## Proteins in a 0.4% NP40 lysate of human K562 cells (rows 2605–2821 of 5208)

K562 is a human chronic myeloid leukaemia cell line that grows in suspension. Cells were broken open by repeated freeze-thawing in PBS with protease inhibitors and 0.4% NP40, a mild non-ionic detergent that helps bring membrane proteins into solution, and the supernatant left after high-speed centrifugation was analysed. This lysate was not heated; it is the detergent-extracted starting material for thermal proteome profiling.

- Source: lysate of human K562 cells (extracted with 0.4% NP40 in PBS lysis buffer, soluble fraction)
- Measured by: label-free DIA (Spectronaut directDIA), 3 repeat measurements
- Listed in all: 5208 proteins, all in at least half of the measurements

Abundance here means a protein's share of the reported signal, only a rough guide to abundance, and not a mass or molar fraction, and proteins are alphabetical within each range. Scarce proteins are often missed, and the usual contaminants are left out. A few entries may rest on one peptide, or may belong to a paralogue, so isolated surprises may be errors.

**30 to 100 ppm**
{"Gene": "AAAS", "Protein id": "Q9NRG9", "Name": "Aladin"}
{"Gene": "ABCB10", "Protein id": "Q9NRK6", "Name": "ATP-binding cassette sub-family B member 10, mitochondrial"}
{"Gene": "ABCB7", "Protein id": "O75027", "Name": "Iron-sulfur clusters transporter ABCB7, mitochondrial"}
{"Gene": "ABHD10", "Protein id": "Q9NUJ1", "Name": "Palmitoyl-protein thioesterase ABHD10, mitochondrial"}
{"Gene": "ACTN2", "Protein id": "P35609", "Name": "Alpha-actinin-2"}
{"Gene": "ADAM10", "Protein id": "O14672", "Name": "Disintegrin and metalloproteinase domain-containing protein 10"}
{"Gene": "AIFM2", "Protein id": "Q9BRQ8", "Name": "Ferroptosis suppressor protein 1"}
{"Gene": "AKAP8L", "Protein id": "Q9ULX6", "Name": "A-kinase anchor protein 8-like"}
{"Gene": "AKR1C2", "Protein id": "P52895", "Name": "Aldo-keto reductase family 1 member C2"}
{"Gene": "ALAD", "Protein id": "P13716", "Name": "Delta-aminolevulinic acid dehydratase"}
{"Gene": "ALDH6A1", "Protein id": "Q02252", "Name": "Methylmalonate-semialdehyde/malonate-semialdehyde dehydrogenase [acylating], mitochondrial"}
{"Gene": "ALG1", "Protein id": "Q9BT22", "Name": "Chitobiosyldiphosphodolichol beta-mannosyltransferase"}
{"Gene": "ALKBH4", "Protein id": "Q9NXW9", "Name": "Alpha-ketoglutarate-dependent dioxygenase alkB homolog 4"}
{"Gene": "ARAF", "Protein id": "P10398", "Name": "Serine/threonine-protein kinase A-Raf"}
{"Gene": "ARAP1", "Protein id": "Q96P48", "Name": "Arf-GAP with Rho-GAP domain, ANK repeat and PH domain-containing protein 1"}
{"Gene": "ARFGAP1", "Protein id": "Q8N6T3", "Name": "ADP-ribosylation factor GTPase-activating protein 1"}
{"Gene": "ARHGAP18", "Protein id": "Q8N392", "Name": "Rho GTPase-activating protein 18"}
{"Gene": "ARL15", "Protein id": "Q9NXU5", "Name": "ADP-ribosylation factor-like protein 15"}
{"Gene": "ARMC10", "Protein id": "Q8N2F6", "Name": "Armadillo repeat-containing protein 10"}
{"Gene": "ATG4B", "Protein id": "Q9Y4P1", "Name": "Cysteine protease ATG4B"}
{"Gene": "ATL2", "Protein id": "Q8NHH9", "Name": "Atlastin-2"}
{"Gene": "ATP2B1", "Protein id": "P20020", "Name": "Plasma membrane calcium-transporting ATPase 1"}
{"Gene": "BAG1", "Protein id": "Q99933", "Name": "BAG family molecular chaperone regulator 1"}
{"Gene": "BPHL", "Protein id": "Q86WA6", "Name": "Serine hydrolase BPHL"}
{"Gene": "BRAP", "Protein id": "Q7Z569", "Name": "BRCA1-associated protein"}
{"Gene": "BRD4", "Protein id": "O60885", "Name": "Bromodomain-containing protein 4"}
{"Gene": "C9orf78", "Protein id": "Q9NZ63", "Name": "Splicing factor C9orf78"}
{"Gene": "CCDC93", "Protein id": "Q567U6", "Name": "Coiled-coil domain-containing protein 93"}
{"Gene": "CCNK", "Protein id": "O75909", "Name": "Cyclin-K"}
{"Gene": "CDK4", "Protein id": "P11802", "Name": "Cyclin-dependent kinase 4"}
{"Gene": "CDK5RAP3", "Protein id": "Q96JB5", "Name": "CDK5 regulatory subunit-associated protein 3"}
{"Gene": "CDK7", "Protein id": "P50613", "Name": "Cyclin-dependent kinase 7"}
{"Gene": "CDKN2AIP", "Protein id": "Q9NXV6", "Name": "CDKN2A-interacting protein"}
{"Gene": "CELF1", "Protein id": "Q92879", "Name": "CUGBP Elav-like family member 1"}
{"Gene": "CELF2", "Protein id": "O95319", "Name": "CUGBP Elav-like family member 2"}
{"Gene": "CFDP1", "Protein id": "Q9UEE9", "Name": "Craniofacial development protein 1"}
{"Gene": "CHEK1", "Protein id": "O14757", "Name": "Serine/threonine-protein kinase Chk1"}
{"Gene": "CLCN7", "Protein id": "P51798", "Name": "H(+)/Cl(-) exchange transporter 7"}
{"Gene": "CNOT2", "Protein id": "Q9NZN8", "Name": "CCR4-NOT transcription complex subunit 2"}
{"Gene": "CPSF1", "Protein id": "Q10570", "Name": "Cleavage and polyadenylation specificity factor subunit 1"}
{"Gene": "CPSF4", "Protein id": "O95639", "Name": "Cleavage and polyadenylation specificity factor subunit 4"}
{"Gene": "CTSH", "Protein id": "P09668", "Name": "Pro-cathepsin H"}
{"Gene": "DCTN4", "Protein id": "Q9UJW0", "Name": "Dynactin subunit 4"}
{"Gene": "DHTKD1", "Protein id": "Q96HY7", "Name": "2-oxoadipate dehydrogenase complex component E1"}
{"Gene": "DKC1", "Protein id": "O60832", "Name": "H/ACA ribonucleoprotein complex subunit DKC1"}
{"Gene": "DPAGT1", "Protein id": "Q9H3H5", "Name": "UDP-N-acetylglucosamine--dolichyl-phosphate N-acetylglucosaminephosphotransferase"}
{"Gene": "DPH5", "Protein id": "Q9H2P9", "Name": "Diphthine methyl ester synthase"}
{"Gene": "DYSF", "Protein id": "O75923", "Name": "Dysferlin"}
{"Gene": "EIF1AD", "Protein id": "Q8N9N8", "Name": "Probable RNA-binding protein EIF1AD"}
{"Gene": "ELP2", "Protein id": "Q6IA86", "Name": "Elongator complex protein 2"}
{"Gene": "EMC7", "Protein id": "Q9NPA0", "Name": "Endoplasmic reticulum membrane protein complex subunit 7"}
{"Gene": "EXOC1", "Protein id": "Q9NV70", "Name": "Exocyst complex component 1"}
{"Gene": "FAM83A", "Protein id": "Q86UY5", "Name": "Protein FAM83A"}
{"Gene": "FUCA2", "Protein id": "Q9BTY2", "Name": "Plasma alpha-L-fucosidase"}
{"Gene": "GAGE7/GAGE12F/GAGE12G/…", "Protein id": "O76087", "Name": "G antigen 7"}
{"Gene": "GEMIN2", "Protein id": "O14893", "Name": "Gem-associated protein 2"}
{"Gene": "GGA1", "Protein id": "Q9UJY5", "Name": "ADP-ribosylation factor-binding protein GGA1"}
{"Gene": "GINS2", "Protein id": "Q9Y248", "Name": "DNA replication complex GINS protein PSF2"}
{"Gene": "GINS4", "Protein id": "Q9BRT9", "Name": "DNA replication complex GINS protein SLD5"}
{"Gene": "GMDS", "Protein id": "O60547", "Name": "GDP-mannose 4,6 dehydratase"}
{"Gene": "GMPPB", "Protein id": "Q9Y5P6", "Name": "Mannose-1-phosphate guanylyltransferase catalytic subunit beta"}
{"Gene": "GPHN", "Protein id": "Q9NQX3", "Name": "Gephyrin"}
{"Gene": "GPN1", "Protein id": "Q9HCN4", "Name": "GPN-loop GTPase 1"}
{"Gene": "GSK3A", "Protein id": "P49840", "Name": "Glycogen synthase kinase-3 alpha"}
{"Gene": "GSK3B", "Protein id": "P49841", "Name": "Glycogen synthase kinase-3 beta"}
{"Gene": "GSTM2", "Protein id": "P28161", "Name": "Glutathione S-transferase Mu 2"}
{"Gene": "HAGH", "Protein id": "Q16775", "Name": "Hydroxyacylglutathione hydrolase, mitochondrial"}
{"Gene": "HDHD3", "Protein id": "Q9BSH5", "Name": "Haloacid dehalogenase-like hydrolase domain-containing protein 3"}
{"Gene": "HNRNPLL", "Protein id": "Q8WVV9", "Name": "Heterogeneous nuclear ribonucleoprotein L-like"}
{"Gene": "HS1BP3", "Protein id": "Q53T59", "Name": "HCLS1-binding protein 3"}
{"Gene": "HS2ST1", "Protein id": "Q7LGA3", "Name": "Heparan sulfate 2-O-sulfotransferase 1"}
{"Gene": "HSD17B7", "Protein id": "P56937", "Name": "3-keto-steroid reductase/17-beta-hydroxysteroid dehydrogenase 7"}
{"Gene": "HSPA7", "Protein id": "P48741", "Name": "Putative heat shock 70 kDa protein 7"}
{"Gene": "IBA57", "Protein id": "Q5T440", "Name": "Iron-sulfur cluster assembly factor IBA57, mitochondrial"}
{"Gene": "IFI35", "Protein id": "P80217", "Name": "Interferon-induced 35 kDa protein"}
{"Gene": "IKBKG", "Protein id": "Q9Y6K9", "Name": "NF-kappa-B essential modulator"}
{"Gene": "ILVBL", "Protein id": "A1L0T0", "Name": "2-hydroxyacyl-CoA lyase 2"}
{"Gene": "IPO8", "Protein id": "O15397", "Name": "Importin-8"}
{"Gene": "IRAK1", "Protein id": "P51617", "Name": "Interleukin-1 receptor-associated kinase 1"}
{"Gene": "IRF2BPL", "Protein id": "Q9H1B7", "Name": "Probable E3 ubiquitin-protein ligase IRF2BPL"}
{"Gene": "IRF3", "Protein id": "Q14653", "Name": "Interferon regulatory factor 3"}
{"Gene": "ITGA5", "Protein id": "P08648", "Name": "Integrin alpha-5"}
{"Gene": "KDSR", "Protein id": "Q06136", "Name": "3-ketodihydrosphingosine reductase"}
{"Gene": "KIDINS220", "Protein id": "Q9ULH0", "Name": "Kinase D-interacting substrate of 220 kDa"}
{"Gene": "KNTC1", "Protein id": "P50748", "Name": "Kinetochore-associated protein 1"}
{"Gene": "KPNA1", "Protein id": "P52294", "Name": "Importin subunit alpha-5"}
{"Gene": "KYAT3", "Protein id": "Q6YP21", "Name": "Kynurenine--oxoglutarate transaminase 3"}
{"Gene": "LAMTOR5", "Protein id": "O43504", "Name": "Ragulator complex protein LAMTOR5"}
{"Gene": "LARP4", "Protein id": "Q71RC2", "Name": "La-related protein 4"}
{"Gene": "LCMT1", "Protein id": "Q9UIC8", "Name": "Leucine carboxyl methyltransferase 1"}
{"Gene": "LIN28B", "Protein id": "Q6ZN17", "Name": "Protein lin-28 homolog B"}
{"Gene": "LRRFIP1", "Protein id": "Q32MZ4", "Name": "Leucine-rich repeat flightless-interacting protein 1"}
{"Gene": "LYSMD2", "Protein id": "Q8IV50", "Name": "LysM and putative peptidoglycan-binding domain-containing protein 2"}
{"Gene": "MAP1B", "Protein id": "P46821", "Name": "Microtubule-associated protein 1B"}
{"Gene": "MCMBP", "Protein id": "Q9BTE3", "Name": "Mini-chromosome maintenance complex-binding protein"}
{"Gene": "MDP1", "Protein id": "Q86V88", "Name": "Magnesium-dependent phosphatase 1"}
{"Gene": "MED1", "Protein id": "Q15648", "Name": "Mediator of RNA polymerase II transcription subunit 1"}
{"Gene": "MFN2", "Protein id": "O95140", "Name": "Mitofusin-2"}
{"Gene": "MGST1", "Protein id": "P10620", "Name": "Microsomal glutathione S-transferase 1"}
{"Gene": "MIA3", "Protein id": "Q5JRA6", "Name": "Transport and Golgi organization protein 1 homolog"}
{"Gene": "MINDY3", "Protein id": "Q9H8M7", "Name": "Ubiquitin carboxyl-terminal hydrolase MINDY-3"}
{"Gene": "MMAB", "Protein id": "Q96EY8", "Name": "Corrinoid adenosyltransferase MMAB"}
{"Gene": "MOCS2", "Protein id": "O96007", "Name": "Molybdopterin synthase catalytic subunit"}
{"Gene": "MPHOSPH6", "Protein id": "Q99547", "Name": "M-phase phosphoprotein 6"}
{"Gene": "MRPL14", "Protein id": "Q6P1L8", "Name": "Large ribosomal subunit protein uL14m"}
{"Gene": "MRPL16", "Protein id": "Q9NX20", "Name": "Large ribosomal subunit protein uL16m"}
{"Gene": "MRPL40", "Protein id": "Q9NQ50", "Name": "Large ribosomal subunit protein mL40"}
{"Gene": "MRPS10", "Protein id": "P82664", "Name": "Small ribosomal subunit protein uS10m"}
{"Gene": "MRPS2", "Protein id": "Q9Y399", "Name": "Small ribosomal subunit protein uS2m"}
{"Gene": "MRPS33", "Protein id": "Q9Y291", "Name": "Small ribosomal subunit protein mS33"}
{"Gene": "MRRF", "Protein id": "Q96E11", "Name": "Ribosome-recycling factor, mitochondrial"}
{"Gene": "MSI2", "Protein id": "Q96DH6", "Name": "RNA-binding protein Musashi homolog 2"}
{"Gene": "MT-CO1", "Protein id": "P00395", "Name": "Cytochrome c oxidase subunit 1"}
{"Gene": "MTA3", "Protein id": "Q9BTC8", "Name": "Metastasis-associated protein MTA3"}
{"Gene": "MTIF2", "Protein id": "P46199", "Name": "Translation initiation factor IF-2, mitochondrial"}
{"Gene": "MYLK3", "Protein id": "Q32MK0", "Name": "Myosin light chain kinase 3"}
{"Gene": "MYO1D", "Protein id": "O94832", "Name": "Unconventional myosin-Id"}
{"Gene": "N4BP1", "Protein id": "O75113", "Name": "NEDD4-binding protein 1"}
{"Gene": "NAT10", "Protein id": "Q9H0A0", "Name": "RNA cytidine acetyltransferase"}
{"Gene": "NDUFA12", "Protein id": "Q9UI09", "Name": "NADH dehydrogenase [ubiquinone] 1 alpha subcomplex subunit 12"}
{"Gene": "NDUFA3", "Protein id": "O95167", "Name": "NADH dehydrogenase [ubiquinone] 1 alpha subcomplex subunit 3"}
{"Gene": "NEK9", "Protein id": "Q8TD19", "Name": "Serine/threonine-protein kinase Nek9"}
{"Gene": "NMRAL1", "Protein id": "Q9HBL8", "Name": "NmrA-like family domain-containing protein 1"}
{"Gene": "NOL6", "Protein id": "Q9H6R4", "Name": "Nucleolar protein 6"}
{"Gene": "NR2C2AP", "Protein id": "Q86WQ0", "Name": "Nuclear receptor 2C2-associated protein"}
{"Gene": "NSUN5", "Protein id": "Q96P11", "Name": "28S rRNA (cytosine-C(5))-methyltransferase"}
{"Gene": "NUCB1", "Protein id": "Q02818", "Name": "Nucleobindin-1"}
{"Gene": "NUP35", "Protein id": "Q8NFH5", "Name": "Nucleoporin NUP35"}
{"Gene": "NUP58", "Protein id": "Q9BVL2", "Name": "Nucleoporin p58/p45"}
{"Gene": "ODR4", "Protein id": "Q5SWX8", "Name": "Protein odr-4 homolog"}
{"Gene": "OGA", "Protein id": "O60502", "Name": "Protein O-GlcNAcase"}
{"Gene": "OXNAD1", "Protein id": "Q96HP4", "Name": "Oxidoreductase NAD-binding domain-containing protein 1"}
{"Gene": "PALS2", "Protein id": "Q9NZW5", "Name": "Protein PALS2"}
{"Gene": "PDCD11", "Protein id": "Q14690", "Name": "Protein RRP5 homolog"}
{"Gene": "PDCD2L", "Protein id": "Q9BRP1", "Name": "Programmed cell death protein 2-like"}
{"Gene": "PDF", "Protein id": "Q9HBH1", "Name": "Peptide deformylase, mitochondrial"}
{"Gene": "PLPBP", "Protein id": "O94903", "Name": "Pyridoxal phosphate homeostasis protein"}
{"Gene": "PNN", "Protein id": "Q9H307", "Name": "Pinin"}
{"Gene": "POLD2", "Protein id": "P49005", "Name": "DNA polymerase delta subunit 2"}
{"Gene": "POLR1D", "Protein id": "P0DPB6", "Name": "DNA-directed RNA polymerases I and III subunit RPAC2"}
{"Gene": "POLR2C", "Protein id": "P19387", "Name": "DNA-directed RNA polymerase II subunit RPB3"}
{"Gene": "POLR3A", "Protein id": "O14802", "Name": "DNA-directed RNA polymerase III subunit RPC1"}
{"Gene": "POP1", "Protein id": "Q99575", "Name": "Ribonucleases P/MRP protein subunit POP1"}
{"Gene": "PPOX", "Protein id": "P50336", "Name": "Protoporphyrinogen oxidase"}
{"Gene": "PPP1R8", "Protein id": "Q12972", "Name": "Nuclear inhibitor of protein phosphatase 1"}
{"Gene": "PPP6C", "Protein id": "O00743", "Name": "Serine/threonine-protein phosphatase 6 catalytic subunit"}
{"Gene": "PRKCA", "Protein id": "P17252", "Name": "Protein kinase C alpha type"}
{"Gene": "PTPRC", "Protein id": "P08575", "Name": "Receptor-type tyrosine-protein phosphatase C"}
{"Gene": "PURA", "Protein id": "Q00577", "Name": "Transcriptional activator protein Pur-alpha"}
{"Gene": "PYGB", "Protein id": "P11216", "Name": "Glycogen phosphorylase, brain form"}
{"Gene": "RAB31", "Protein id": "Q13636", "Name": "Ras-related protein Rab-31"}
{"Gene": "RABGGTB", "Protein id": "P53611", "Name": "Geranylgeranyl transferase type-2 subunit beta"}
{"Gene": "RAMAC", "Protein id": "Q9BTL3", "Name": "RNA guanine-N7 methyltransferase activating subunit"}
{"Gene": "RBBP5", "Protein id": "Q15291", "Name": "Retinoblastoma-binding protein 5"}
{"Gene": "RCN1", "Protein id": "Q15293", "Name": "Reticulocalbin-1"}
{"Gene": "RCN3", "Protein id": "Q96D15", "Name": "Reticulocalbin-3"}
{"Gene": "REPIN1", "Protein id": "Q9BWE0", "Name": "DNA-binding protein REPIN1"}
{"Gene": "RFC3", "Protein id": "P40938", "Name": "Replication factor C subunit 3"}
{"Gene": "RFESD", "Protein id": "Q8TAC1", "Name": "Rieske domain-containing protein"}
{"Gene": "RIOK1", "Protein id": "Q9BRS2", "Name": "Serine/threonine-protein kinase RIO1"}
{"Gene": "RIOK2", "Protein id": "Q9BVS4", "Name": "Serine/threonine-protein kinase RIO2"}
{"Gene": "RMDN3", "Protein id": "Q96TC7", "Name": "Regulator of microtubule dynamics protein 3"}
{"Gene": "RPE", "Protein id": "Q96AT9", "Name": "Ribulose-phosphate 3-epimerase"}
{"Gene": "RPS29", "Protein id": "P62273", "Name": "Small ribosomal subunit protein uS14"}
{"Gene": "RPS6KA1", "Protein id": "Q15418", "Name": "Ribosomal protein S6 kinase alpha-1"}
{"Gene": "SDAD1", "Protein id": "Q9NVU7", "Name": "Protein SDA1 homolog"}
{"Gene": "SEC24A", "Protein id": "O95486", "Name": "Protein transport protein Sec24A"}
{"Gene": "SFT2D2", "Protein id": "O95562", "Name": "Vesicle transport protein SFT2B"}
{"Gene": "SKIC8", "Protein id": "Q9GZS3", "Name": "Superkiller complex protein 8"}
{"Gene": "SLC29A1", "Protein id": "Q99808", "Name": "Equilibrative nucleoside transporter 1"}
{"Gene": "SLC39A1", "Protein id": "Q9NY26", "Name": "Zinc transporter ZIP1"}
{"Gene": "SLC4A1AP", "Protein id": "Q9BWU0", "Name": "Kanadaptin"}
{"Gene": "SMARCD1", "Protein id": "Q96GM5", "Name": "SWI/SNF-related matrix-associated actin-dependent regulator of chromatin subfamily D member 1"}
{"Gene": "SMARCD2", "Protein id": "Q92925", "Name": "SWI/SNF-related matrix-associated actin-dependent regulator of chromatin subfamily D member 2"}
{"Gene": "SNAPIN", "Protein id": "O95295", "Name": "SNARE-associated protein Snapin"}
{"Gene": "SPAG5", "Protein id": "Q96R06", "Name": "Sperm-associated antigen 5"}
{"Gene": "SPG21", "Protein id": "Q9NZD8", "Name": "Maspardin"}
{"Gene": "SRRM1", "Protein id": "Q8IYB3", "Name": "Serine/arginine repetitive matrix protein 1"}
{"Gene": "SSU72", "Protein id": "Q9NP77", "Name": "RNA polymerase II subunit A C-terminal domain phosphatase SSU72"}
{"Gene": "STAMBP", "Protein id": "O95630", "Name": "STAM-binding protein"}
{"Gene": "SUPT6H", "Protein id": "Q7KZ85", "Name": "Transcription elongation factor SPT6"}
{"Gene": "TBL3", "Protein id": "Q12788", "Name": "Transducin beta-like protein 3"}
{"Gene": "TCAF1", "Protein id": "Q9Y4C2", "Name": "TRPM8 channel-associated factor 1"}
{"Gene": "TDP2", "Protein id": "O95551", "Name": "Tyrosyl-DNA phosphodiesterase 2"}
{"Gene": "TERF2IP", "Protein id": "Q9NYB0", "Name": "Telomeric repeat-binding factor 2-interacting protein 1"}
{"Gene": "TFB1M", "Protein id": "Q8WVM0", "Name": "Dimethyladenosine transferase 1, mitochondrial"}
{"Gene": "TFB2M", "Protein id": "Q9H5Q4", "Name": "Dimethyladenosine transferase 2, mitochondrial"}
{"Gene": "TFIP11", "Protein id": "Q9UBB9", "Name": "Tuftelin-interacting protein 11"}
{"Gene": "TIMM23/TIMM23B", "Protein id": "O14925", "Name": "Mitochondrial import inner membrane translocase subunit Tim23"}
{"Gene": "TMA16", "Protein id": "Q96EY4", "Name": "Translation machinery-associated protein 16"}
{"Gene": "TMED4", "Protein id": "Q7Z7H5", "Name": "Transmembrane emp24 domain-containing protein 4"}
{"Gene": "TMEM192", "Protein id": "Q8IY95", "Name": "Transmembrane protein 192"}
{"Gene": "TMOD1", "Protein id": "P28289", "Name": "Tropomodulin-1"}
{"Gene": "TNKS1BP1", "Protein id": "Q9C0C2", "Name": "182 kDa tankyrase-1-binding protein"}
{"Gene": "TOP3B", "Protein id": "O95985", "Name": "DNA topoisomerase 3-beta-1"}
{"Gene": "TOR3A", "Protein id": "Q9H497", "Name": "Torsin-3A"}
{"Gene": "TPRKB", "Protein id": "Q9Y3C4", "Name": "EKC/KEOPS complex subunit TPRKB"}
{"Gene": "TRAPPC5", "Protein id": "Q8IUR0", "Name": "Trafficking protein particle complex subunit 5"}
{"Gene": "TRIM11", "Protein id": "Q96F44", "Name": "E3 ubiquitin-protein ligase TRIM11"}
{"Gene": "TRIM33", "Protein id": "Q9UPN9", "Name": "E3 ubiquitin-protein ligase TRIM33"}
{"Gene": "TSG101", "Protein id": "Q99816", "Name": "Tumor susceptibility gene 101 protein"}
{"Gene": "TSR2", "Protein id": "Q969E8", "Name": "Pre-rRNA-processing protein TSR2 homolog"}
{"Gene": "TUBB4A", "Protein id": "P04350", "Name": "Tubulin beta-4A chain"}
{"Gene": "UBA5", "Protein id": "Q9GZZ9", "Name": "Ubiquitin-like modifier-activating enzyme 5"}
{"Gene": "UBR5", "Protein id": "O95071", "Name": "E3 ubiquitin-protein ligase UBR5"}
{"Gene": "UQCC2", "Protein id": "Q9BRT2", "Name": "Ubiquinol-cytochrome c reductase complex assembly factor 2"}
{"Gene": "USE1", "Protein id": "Q9NZ43", "Name": "Vesicle transport protein USE1"}
{"Gene": "USP11", "Protein id": "P51784", "Name": "Ubiquitin carboxyl-terminal hydrolase 11"}
{"Gene": "USP45", "Protein id": "Q70EL2", "Name": "Ubiquitin carboxyl-terminal hydrolase 45"}
{"Gene": "VAMP3", "Protein id": "Q15836", "Name": "Vesicle-associated membrane protein 3"}
{"Gene": "WASF2", "Protein id": "Q9Y6W5", "Name": "Actin-binding protein WASF2"}
{"Gene": "WASHC5", "Protein id": "Q12768", "Name": "WASH complex subunit 5"}
{"Gene": "WDR18", "Protein id": "Q9BV38", "Name": "WD repeat-containing protein 18"}
{"Gene": "WDR70", "Protein id": "Q9NW82", "Name": "WD repeat-containing protein 70"}
{"Gene": "YES1", "Protein id": "P07947", "Name": "Tyrosine-protein kinase Yes"}
{"Gene": "ZC3HC1", "Protein id": "Q86WB0", "Name": "Zinc finger C3HC-type protein 1"}
{"Gene": "ZNHIT2", "Protein id": "Q9UHR6", "Name": "Zinc finger HIT domain-containing protein 2"}